## Sulf2 (Extracellular sulfatase Sulf-2), Mus musculus

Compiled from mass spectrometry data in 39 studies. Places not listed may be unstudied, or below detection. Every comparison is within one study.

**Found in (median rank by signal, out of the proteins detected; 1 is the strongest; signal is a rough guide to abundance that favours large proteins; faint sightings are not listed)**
podocytes  #1400 of 7400 (1 study)
spinal cord stem cell cultures  #1400 of 7700 (1 study)
granulosa cells  #1300 of 3200 (1 study)
nucleus pulposus  #1700 of 4300 (1 study)
cerebrospinal fluid  #1300 of 2000 (2 studies, 1000 to 1500)
anterior presomitic mesoderm  #2800 of 7500 (1 study)
posterior presomitic mesoderm  #2800 of 7400 (1 study)
ovary  #3100 of 7900 (1 study)
neural stem cells  #2300 of 4000 (1 study)
aorta  #2400 of 4600 (2 studies, 1900 to 3000)
spinal cord neural stem cells  #2700 of 5400 (1 study)
primary neurons  #3700 of 9200 (1 study)
cortical neurons  #3100 of 6600 (2 studies, 2700 to 3600)
somites  #3500 of 7500 (1 study)
thoracic aorta  #3700 of 7900 (1 study)
cardiomyocytes  #3300 of 5800 (2 studies, 3300 to 3400)
natural killer cells  #3100 of 4600 (1 study)
B16-F10 cells  #4100 of 7400 (1 study)
MH22a cells  #4200 of 6300 (1 study)
cardiac outflow tract  #4300 of 6200 (1 study)
visceral adipose tissue  #5300 of 8700 (1 study)
subcutaneous adipose tissue  #5500 of 8700 (1 study)

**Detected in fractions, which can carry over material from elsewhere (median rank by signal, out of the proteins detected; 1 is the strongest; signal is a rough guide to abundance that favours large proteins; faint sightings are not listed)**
dermal fibroblasts, extracellular matrix  #22 of 250 (1 study)
reprogrammed hepatocytes, culture medium  #160 of 1700 (1 study)
9091 pancreatic cancer cells, culture medium  #450 of 2700 (1 study)
8661 pancreatic cancer cells, culture medium  #440 of 2600 (1 study)
MC38 cells, culture medium  #400 of 1800 (1 study)
brain endothelial cells, extracellular vesicles  #1300 of 4900 (1 study)

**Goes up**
membrane fraction of bone marrow cells from INR leukemic mice co-cultured with bone marrow endothelial cells; Compound 27 Elovl1 inhibitor (7 days) vs vehicle: 3.2x (n=3)
mouse C3H10T1/2 cells; Acly shRNA knockdown vs control: 1.7x (n=3)
mouse embryonic fibroblasts and early iPSC colonies during reprogramming with Yamanaka factors; CYLD-deficient vs wild-type, day 3 of reprogramming: 1.6x (n=3)
mouse embryonic fibroblasts and early iPSC colonies during reprogramming with Yamanaka factors; CYLD-deficient vs wild-type, day 4 of reprogramming: 2.4x (n=3)
46C mouse embryonic stem cells; 2i + LIF medium vs serum + LIF medium: 2.6x (n=2)
pancreas of mice; cerulein-induced acute pancreatitis vs sham: quantified only in AP (n=6)
right ventricle of adult mice; chronic hypoxia vs standard chow diet (normoxia): 2x (n=4)

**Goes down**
conditioned medium of lethally irradiated mouse 3T3-J2 fibroblast feeder cells; low-quality vs standard-quality feeder layer, medium at 16 h: 1.9x (n=3)
secreted proteins in concentrated culture supernatant of mouse 9091 pancreatic cancer cells; trametinib plus nintedanib (3 days) vs untreated: 2.5x (n=3)
secreted proteins in concentrated culture supernatant of mouse 9091 pancreatic cancer cells; trametinib plus nintedanib (7 days) vs untreated: 3.2x (n=3)
membrane fraction of bone marrow cells from INR leukemic mice cultured ex vivo; methyl beta-cyclodextrin (24 h) vs vehicle: 1.5x (n=3)
small extracellular vesicles from mouse brain endothelial cells; 1 µM angiotensin II vs control: 1.8x (n=3)
immortalized bone-marrow-derived macrophages from mice; Pam3CSK4 (100 ng/mL, 6 h) vs untreated: 3.2x (n=3)
immortalized bone-marrow-derived macrophages from mice; extracellular Kdo2-lipid A (1 ng/mL, 24 h) vs untreated: 2.7x (n=3)
immortalized bone-marrow-derived macrophages from mice; transfected Kdo2-lipid A (1 ng/mL, 24 h) vs untreated: 3.5x (n=3)
immortalized bone-marrow-derived macrophages from mice; Pam3CSK4 priming then transfected Kdo2-lipid A vs untreated: 3.7x (n=3)
immortalized bone-marrow-derived macrophages from mice; Pam3CSK4 priming then transfected lipid IVa vs untreated: 3.3x (n=3)
allograft tumors of mouse melanoma cells grown in C57BL/6 mice; Ndufs4 knockout vs non-targeting control: 2.6x (n=4)

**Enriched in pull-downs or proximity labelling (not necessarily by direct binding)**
biotin-poly-dG (15-mer) pull-downs from brain lysate of 16-week-old C57BL/6J mice vs biotin-poly-dA (15-mer) pull-downs from brain lysate of 16-week-old C57BL/6J mice; poly-dG pull-down vs poly-dA pull-down: quantified only in poly-dG (n=2)

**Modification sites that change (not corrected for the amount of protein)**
S843 phosphorylation (Q8CFG0): hippocampus of adult male C57BL/6N mice; pilocarpine-induced status epilepticus vs mock treatment, both 4 h after, diazepam given to both: 1.3x lower (n=4)
S843 phosphorylation (Q8CFG0): hippocampus of adult male C57BL/6N mice; pilocarpine-induced status epilepticus vs mock treatment, both 24 h after, diazepam given to both: 1.4x lower (n=4)
S843 phosphorylation (Q8CFG0): quiescent primary lung fibroblasts from mice, grown to confluence in culture; 32 °C vs 37 °C, both in 350 mOsm/l medium: 1.6x higher (n=2)